## Streptomyces coelicolor SCO2635 (Aminopeptidase N)

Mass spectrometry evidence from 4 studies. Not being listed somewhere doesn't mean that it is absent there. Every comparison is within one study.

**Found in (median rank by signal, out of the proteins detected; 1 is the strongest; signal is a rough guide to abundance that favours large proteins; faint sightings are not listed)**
* cultured cells; no. 380 of 1900 (4 studies, 77 to 460)

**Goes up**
* M1152 vs M145 at 33 h after inoculation — mycelium of Streptomyces coelicolor M1152 from batch fermentations vs mycelium of Streptomyces coelicolor M145 from batch fermentations — 1.7-fold (n=3)
* strain 9H1A vs wild type — Streptomyces coelicolor colonies grown on SFM agar — 1.7-fold (n=3)